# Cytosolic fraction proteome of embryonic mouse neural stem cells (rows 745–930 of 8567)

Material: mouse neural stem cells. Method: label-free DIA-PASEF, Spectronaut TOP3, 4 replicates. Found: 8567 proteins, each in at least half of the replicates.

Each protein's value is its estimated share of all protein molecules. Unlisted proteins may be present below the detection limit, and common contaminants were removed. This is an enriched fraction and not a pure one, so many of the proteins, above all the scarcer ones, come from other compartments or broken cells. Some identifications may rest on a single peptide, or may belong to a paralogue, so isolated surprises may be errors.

Rank	Symbol	Accession	Protein	Share (%)	Annotated in
745	Tubb1	A2AQ07	Tubulin beta-1 chain	0.026	cytoplasm and cytoskeleton
746	Srsf10	Q9R0U0	Serine/arginine-rich splicing factor 10	0.026	nucleus
747	Ubfd1	Q78JW9	Ubiquitin domain-containing protein UBFD1	0.026	
748	Elp3	Q9CZX0	Elongator complex protein 3	0.026	cytoplasm and nucleus
749	Septin2	P42208	Septin-2	0.026	cytoplasm and cytoskeleton
750	Ube2v1	Q9CZY3	Ubiquitin-conjugating enzyme E2 variant 1	0.026	nucleus
751	RtcA	Q9D7H3	RNA 3'-terminal phosphate cyclase	0.026	nucleus and nucleoplasm
752	Uqcrc1	Q9CZ13	Cytochrome b-c1 complex subunit 1, mitochondrial	0.026	mitochondrion
753	Pde4d	Q01063	3',5'-cyclic-AMP phosphodiesterase 4D	0.026	cytoplasm and membrane
754	Rfc4	Q99J62	Replication factor C subunit 4	0.026	nucleus
755	Tufm	Q8BFR5	Elongation factor Tu, mitochondrial	0.026	mitochondrion
756	Rfc2	Q9WUK4	Replication factor C subunit 2	0.025	nucleus
757	Fkbp1a	P26883	Peptidyl-prolyl cis-trans isomerase FKBP1A	0.025	cytoplasm and cytosol
758	Fh	P97807	Fumarate hydratase, mitochondrial	0.025	mitochondrion and cytoplasm
759	Hnrnpul1	Q8VDM6	Heterogeneous nuclear ribonucleoprotein U-like protein 1	0.025	nucleus
760	Ncbp2	Q9CQ49	Nuclear cap-binding protein subunit 2	0.025	nucleus and cytoplasm
761	Dcx	O88809	Neuronal migration protein doublecortin	0.025	cytoplasm and cell projection
762	Rnmt	Q9D0L8	mRNA cap guanine-N(7) methyltransferase	0.025	nucleus
763	Ncbp1	Q3UYV9	Nuclear cap-binding protein subunit 1	0.025	nucleus and cytoplasm
764	Psmd9	Q9CR00	26S proteasome non-ATPase regulatory subunit 9	0.025	
765	Sox3	P53784	Transcription factor SOX-3	0.025	nucleus
766	Hnrnpll	Q921F4	Heterogeneous nuclear ribonucleoprotein L-like	0.025	
767	Sms	P97355	Spermine synthase	0.025	
768	Ppp4c	P97470	Serine/threonine-protein phosphatase 4 catalytic subunit	0.025	cytoplasm and nucleus
769	Rbm39	Q8VH51	RNA-binding protein 39	0.025	nucleus
770	Ezr	P26040	Ezrin	0.025	apical cell membrane and cell projection
771	Ppp4r2	Q0VGB7	Serine/threonine-protein phosphatase 4 regulatory subunit 2	0.025	cytoplasm and cytoskeleton
772	Arpc5	Q9CPW4	Actin-related protein 2/3 complex subunit 5	0.025	cytoplasm and cytoskeleton
773	Uqcrc2	Q9DB77	Cytochrome b-c1 complex subunit 2, mitochondrial	0.025	mitochondrion
774	Prrc2c	Q3TLH4	Protein PRRC2C	0.025	cytoplasm and stress granule
775	Tma7	Q8K003	Translation machinery-associated protein 7	0.025	
776	Cdv3	Q4VAA2	Protein CDV3	0.025	cytoplasm
777	Rpl29	P47915	Large ribosomal subunit protein eL29	0.025	cytoplasm
778	Larp7	Q05CL8	La-related protein 7	0.025	nucleus and nucleoplasm
779	G3bp2	P97379	Ras GTPase-activating protein-binding protein 2	0.025	cytoplasm and stress granule
780	Pepd	Q11136	Xaa-Pro dipeptidase	0.025	
781	Gstp1	P19157	Glutathione S-transferase P 1	0.025	cytoplasm and mitochondrion
782	Tcea1	P10711	Transcription elongation factor A protein 1	0.025	nucleus
783	Myh9	Q8VDD5	Myosin-9	0.025	cytoplasm and cytoskeleton
784	Cbx1	P83917	Chromobox protein homolog 1	0.025	nucleus
785	Ncaph	Q8C156	Condensin complex subunit 2	0.025	nucleus and cytoplasm
786	Pfn2	Q9JJV2	Profilin-2	0.025	cytoplasm and cytoskeleton
787	Anp32a	O35381	Acidic leucine-rich nuclear phosphoprotein 32 family member A	0.025	nucleus and cytoplasm
788	Ap1g1	P22892	AP-1 complex subunit gamma-1	0.025	Golgi and cytoplasmic vesicle
789	Lrrc40	Q9CRC8	Leucine-rich repeat-containing protein 40	0.025	
790	Ptbp1	P17225	Polypyrimidine tract-binding protein 1	0.024	nucleus
791	Ddx6	P54823	Probable ATP-dependent RNA helicase DDX6	0.024	cytoplasm and p-body
792	Dtymk	P97930	Thymidylate kinase	0.024	
793	Usp47	Q8BY87	Ubiquitin carboxyl-terminal hydrolase 47	0.024	cytoplasm
794	Arpc2	Q9CVB6	Actin-related protein 2/3 complex subunit 2	0.024	cytoplasm and cytoskeleton
795	Dbnl	Q62418	Drebrin-like protein	0.024	cytoplasm and cytoskeleton
796	Upf1	Q9EPU0	Regulator of nonsense transcripts 1	0.024	cytoplasm and p-body
797	Rnf40	Q3U319	E3 ubiquitin-protein ligase BRE1B	0.024	nucleus
798	Znf428	Q8C1M2	Zinc finger protein 428	0.024	
799	Cdc5l	Q6A068	Cell division cycle 5-like protein	0.024	nucleus and cytoplasm
800	Gpx1	P11352	Glutathione peroxidase 1	0.024	cytoplasm and mitochondrion
801	Aaas	P58742	Aladin	0.024	nucleus and nuclear pore complex
802	Snx6	Q6P8X1	Sorting nexin-6	0.024	early endosome membrane and cytoplasmic vesicle
803	Sbds	P70122	Ribosome maturation protein SBDS	0.024	cytoplasm and nucleus
804	Clns1a	Q61189	Methylosome subunit pICln	0.024	cytoplasm and cytosol
805	Mars1	Q68FL6	Methionine--tRNA ligase, cytoplasmic	0.024	cytoplasm and cytosol
806	Jpt2	Q6PGH2	Jupiter microtubule associated homolog 2	0.024	cytoplasm and nucleus
807	Arhgef18	Q6P9R4	Rho guanine nucleotide exchange factor 18	0.024	cytoplasm and cytoskeleton
808	Ivns1abp	Q920Q8	Influenza virus NS1A-binding protein homolog	0.024	cytoplasm and cytoskeleton
809	Atp5me	Q06185	ATP synthase F(0) complex subunit e, mitochondrial	0.024	mitochondrion
810	Gsk3b	Q9WV60	Glycogen synthase kinase-3 beta	0.024	cytoplasm and nucleus
811	Kif2a	P28740	Kinesin-like protein KIF2A	0.024	cytoplasm and cytoskeleton
812	Cars1	Q9ER72	Cysteine--tRNA ligase, cytoplasmic	0.024	cytoplasm
813	Aldh2	P47738	Aldehyde dehydrogenase, mitochondrial	0.024	mitochondrion
814	Uchl5	Q9WUP7	Ubiquitin carboxyl-terminal hydrolase isozyme L5	0.024	cytoplasm and nucleus
815	Map2k6	P70236	Dual specificity mitogen-activated protein kinase kinase 6	0.024	nucleus and cytoplasm
816	Dnajc8	Q6NZB0	DnaJ homolog subfamily C member 8	0.024	nucleus
817	Prkra	Q9WTX2	Interferon-inducible double-stranded RNA-dependent protein kinase activator A	0.024	cytoplasm and perinuclear region
818	Sf3b1	Q99NB9	Splicing factor 3B subunit 1	0.023	nucleus
819	Gcn1	E9PVA8	Stalled ribosome sensor GCN1	0.023	cytoplasm
820	Ube2d2	P62838	Ubiquitin-conjugating enzyme E2 D2	0.023	
821	Csnk1a1	Q8BK63	Casein kinase I isoform alpha	0.023	cytoplasm and cytoskeleton
822	Nanp	Q9CPT3	N-acylneuraminate-9-phosphatase	0.023	
823	Bax	Q07813	Apoptosis regulator BAX	0.023	mitochondrion and cytoplasm
824	Ddx46	Q569Z5	Probable ATP-dependent RNA helicase DDX46	0.023	nucleus and cajal body
825	Arl2	Q9D0J4	ADP-ribosylation factor-like protein 2	0.023	mitochondrion and cytoplasm
826	Abcf1	Q6P542	ATP-binding cassette sub-family F member 1	0.023	cytoplasm and nucleus
827	Dctpp1	Q9QY93	dCTP pyrophosphatase 1	0.023	cytoplasm and cytosol
828	Puf60	Q3UEB3	Poly(U)-binding-splicing factor PUF60	0.023	nucleus
829	Eif3m	Q99JX4	Eukaryotic translation initiation factor 3 subunit M	0.023	cytoplasm
830	Nmt1	O70310	Glycylpeptide N-tetradecanoyltransferase 1	0.023	cytoplasm and cytosol
831	Ppp4r3a	Q6P2K6	Serine/threonine-protein phosphatase 4 regulatory subunit 3A	0.023	cytoplasm and cytoskeleton
832	Rhoa	Q9QUI0	Transforming protein RhoA	0.023	cell membrane and cytoplasm
833	Alyref	O08583	THO complex subunit 4	0.023	nucleus and cytoplasm
834	Psmg1	Q9JK23	Proteasome assembly chaperone 1	0.023	cytoplasm and endoplasmic reticulum
835	Cops5	O35864	COP9 signalosome complex subunit 5	0.023	cytoplasm and cytosol
836	Ddx19a	Q61655	ATP-dependent RNA helicase DDX19A	0.023	cytoplasm and nucleus
837	Selenoh	Q3UQA7	Selenoprotein H	0.023	
838	Cul1	Q9WTX6	Cullin-1	0.023	
839	Ppil1	Q9D0W5	Peptidyl-prolyl cis-trans isomerase-like 1	0.023	nucleus
840	Lsm12	Q9D0R8	Protein LSM12	0.023	cytoplasm
841	Aacs	Q9D2R0	Acetoacetyl-CoA synthetase	0.023	cytoplasm and cytosol
842	Ube3a	O08759	Ubiquitin-protein ligase E3A	0.023	cytoplasm and nucleus
843	Dck	P43346	Deoxycytidine kinase	0.023	nucleus
844	Prpf31	Q8CCF0	U4/U6 small nuclear ribonucleoprotein Prp31	0.023	nucleus and cajal body
845	Pfkm	P47857	ATP-dependent 6-phosphofructokinase, muscle type	0.023	cytoplasm and cell projection
846	Acaca	Q5SWU9	Acetyl-CoA carboxylase 1	0.023	cytoplasm and cytosol
847	Raly	Q64012	RNA-binding protein Raly	0.023	nucleus
848	Txlna	Q6PAM1	Alpha-taxilin	0.023	
849	Nt5c3b	Q3UFY7	7-methylguanosine phosphate-specific 5'-nucleotidase	0.023	cytoplasm
850	Pgm2	Q7TSV4	Phosphopentomutase	0.023	cytoplasm and cytosol
851	Dnajc2	P54103	DnaJ homolog subfamily C member 2	0.023	nucleus and cytoplasm
852	Fbl	P35550	rRNA 2'-O-methyltransferase fibrillarin	0.022	nucleus and nucleolus
853	Hip1	Q8VD75	Huntingtin-interacting protein 1	0.022	cytoplasm and nucleus
854	Bclaf1	Q8K019	Bcl-2-associated transcription factor 1	0.022	cytoplasm and nucleus
855	Ap1b1	O35643	AP-1 complex subunit beta-1	0.022	cytoplasmic vesicle and clathrin-coated vesicle membrane
856	Stub1	Q9WUD1	E3 ubiquitin-protein ligase CHIP	0.022	cytoplasm and nucleus
857	Nucks1	Q80XU3	Nuclear ubiquitous casein and cyclin-dependent kinase substrate 1	0.022	nucleus and chromosome
858	Ckap5	A2AGT5	Cytoskeleton-associated protein 5	0.022	cytoplasm and cytoskeleton
859	Psmb3	Q9R1P1	Proteasome subunit beta type-3	0.022	cytoplasm and nucleus
860	Cap1	P40124	Adenylyl cyclase-associated protein 1	0.022	cell membrane
861	Rtn4	Q99P72	Reticulon-4	0.022	endoplasmic reticulum and cell membrane
862	Twf1	Q91YR1	Twinfilin-1	0.022	cytoplasm and cytoskeleton
863	Dync1li1	Q8R1Q8	Cytoplasmic dynein 1 light intermediate chain 1	0.022	cytoplasm and chromosome
864	Lsm14a	Q8K2F8	Protein LSM14 homolog A	0.022	cytoplasm and p-body
865	Cpne3	Q8BT60	Copine-3	0.022	nucleus and cytoplasm
866	Pdia4	P08003	Protein disulfide-isomerase A4	0.022	endoplasmic reticulum and melanosome
867	Polr2a	P08775	DNA-directed RNA polymerase II subunit RPB1	0.022	nucleus and cytoplasm
868	Rab7a	P51150	Ras-related protein Rab-7a	0.022	cytoplasmic vesicle and phagosome membrane
869	Nae1	Q8VBW6	NEDD8-activating enzyme E1 regulatory subunit	0.022	cell membrane
870	Gnb4	P29387	Guanine nucleotide-binding protein subunit beta-4	0.022	
871	Pmm2	Q9Z2M7	Phosphomannomutase 2	0.022	cytoplasm
872	Rad23b	P54728	UV excision repair protein RAD23 homolog B	0.022	nucleus and cytoplasm
873	Mad2l1	Q9Z1B5	Mitotic spindle assembly checkpoint protein MAD2A	0.022	nucleus and chromosome
874	Crkl	P47941	Crk-like protein	0.022	
875	Pcmt1	P23506	Protein-L-isoaspartate(D-aspartate) O-methyltransferase	0.022	cytoplasm and cytosol
876	Pgm1	Q9D0F9	Phosphoglucomutase-1	0.022	cytoplasm
877	G6pdx	Q00612	Glucose-6-phosphate 1-dehydrogenase X	0.022	cytoplasm and cytosol
878	Nup93	Q8BJ71	Nuclear pore complex protein Nup93	0.022	nucleus and nuclear pore complex
879	Plaa	P27612	Phospholipase A-2-activating protein	0.022	nucleus and cytoplasm
880	Nudt3	Q9JI46	Diphosphoinositol polyphosphate phosphohydrolase 1	0.022	cytoplasm and nucleus
881	Cdc23	Q8BGZ4	Cell division cycle protein 23 homolog	0.022	
882	Ctbp1	O88712	C-terminal-binding protein 1	0.022	cytoplasm and nucleus
883	Nit2	Q9JHW2	Omega-amidase NIT2	0.021	cytoplasm
884	Aldh18a1	Q9Z110	Delta-1-pyrroline-5-carboxylate synthase	0.021	mitochondrion
885	Mob4	Q6PEB6	MOB-like protein phocein	0.021	cytoplasm and perinuclear region
886	Ppp2r5c	Q60996	Serine/threonine-protein phosphatase 2A 56 kDa regulatory subunit gamma isoform	0.021	nucleus and chromosome
887	Gsta4	P24472	Glutathione S-transferase A4	0.021	cytoplasm
888	Aldh7a1	Q9DBF1	Alpha-aminoadipic semialdehyde dehydrogenase	0.021	cytoplasm and cytosol
889	Dcaf7	P61963	DDB1- and CUL4-associated factor 7	0.021	cytoplasm and nucleus
890	Trappc3	O55013	Trafficking protein particle complex subunit 3	0.021	Golgi and endoplasmic reticulum
891	Fto	Q8BGW1	Alpha-ketoglutarate-dependent dioxygenase FTO	0.021	nucleus and cytoplasm
892	Abracl	Q4KML4	Costars family protein ABRACL	0.021	
893	Usp9x	P70398	Ubiquitin carboxyl-terminal hydrolase 9X	0.021	cytoplasm and cytosol
894	Prkar1a	Q9DBC7	cAMP-dependent protein kinase type I-alpha regulatory subunit	0.021	cell membrane
895	Snrpf	P62307	Small nuclear ribonucleoprotein F	0.021	cytoplasm and cytosol
896	Arf5	P84084	ADP-ribosylation factor 5	0.021	Golgi and cytoplasm
897	Cul2	Q9D4H8	Cullin-2	0.021	nucleus
898	Akr7a2	Q8CG76	Aflatoxin B1 aldehyde reductase member 2	0.021	mitochondrion and Golgi
899	Xpo7	Q9EPK7	Exportin-7	0.021	cytoplasm and nucleus
900	Cttn	Q60598	Src substrate cortactin	0.021	cytoplasm and cytoskeleton
901	Add1	Q9QYC0	Alpha-adducin	0.021	cytoplasm and cytoskeleton
902	Ddx39a	Q8VDW0	ATP-dependent RNA helicase DDX39A	0.021	nucleus and cytoplasm
903	Pcnp	Q6P8I4	PEST proteolytic signal-containing nuclear protein	0.021	nucleus
904	Acot7	Q91V12	Cytosolic acyl coenzyme A thioester hydrolase	0.021	cytoplasm and cytosol
905	Ube2d3	P61079	Ubiquitin-conjugating enzyme E2 D3	0.021	cell membrane and endosome membrane
906	Eif1ax	Q8BMJ3	Eukaryotic translation initiation factor 1A, X-chromosomal	0.021	cytoplasm
907	Ciapin1	Q8WTY4	Anamorsin	0.021	cytoplasm and nucleus
908	Snx1	Q9WV80	Sorting nexin-1	0.021	endosome membrane and Golgi
909	Znf706	Q9D115	Zinc finger protein 706	0.021	cytoplasm and nucleus
910	Ppp6r3	Q922D4	Serine/threonine-protein phosphatase 6 regulatory subunit 3	0.021	cytoplasm and nucleus
911	Fbxo22	Q78JE5	F-box only protein 22	0.02	cytoplasm and myofibril
912	Tyms	P07607	Thymidylate synthase	0.02	nucleus and cytoplasm
913	Snu13	Q9D0T1	NHP2-like protein 1	0.02	nucleus and nucleolus
914	Rps21	Q9CQR2	Small ribosomal subunit protein eS21	0.02	cytoplasm and cytosol
915	Ddx21	Q9JIK5	Nucleolar RNA helicase 2	0.02	nucleus and nucleolus
916	Hexa	P29416	Beta-hexosaminidase subunit alpha	0.02	lysosome
917	Aarsd1	Q3THG9	Alanyl-tRNA editing protein Aarsd1	0.02	cytoplasm
918	Map1lc3b	Q9CQV6	Microtubule-associated protein 1 light chain 3 beta	0.02	cytoplasmic vesicle and autophagosome membrane
919	Ppp2r1b	Q7TNP2	Serine/threonine-protein phosphatase 2A 65 kDa regulatory subunit A beta isoform	0.02	
920	Aimp2	Q8R010	Aminoacyl tRNA synthase complex-interacting multifunctional protein 2	0.02	cytoplasm and cytosol
921	Ubxn1	Q922Y1	UBX domain-containing protein 1	0.02	cytoplasm
922	Nxn	P97346	Nucleoredoxin	0.02	cytoplasm and cytosol
923	Ganab	Q8BHN3	Neutral alpha-glucosidase AB	0.02	endoplasmic reticulum and Golgi
924	Eif2b4	Q61749	Translation initiation factor eIF2B subunit delta	0.02	cytoplasm and cytosol
925	Anapc2	Q8BZQ7	Anaphase-promoting complex subunit 2	0.02	
926	Wdr82	Q8BFQ4	WD repeat-containing protein 82	0.02	nucleus and chromosome
927	Luc7l3	Q5SUF2	Luc7-like protein 3	0.02	nucleus
928	Dpy30	Q99LT0	Protein dpy-30 homolog	0.02	nucleus and Golgi
929	Ube2r2	Q6ZWZ2	Ubiquitin-conjugating enzyme E2 R2	0.02	
930	Ipo11	Q8K2V6	Importin-11	0.02	cytoplasm and nucleus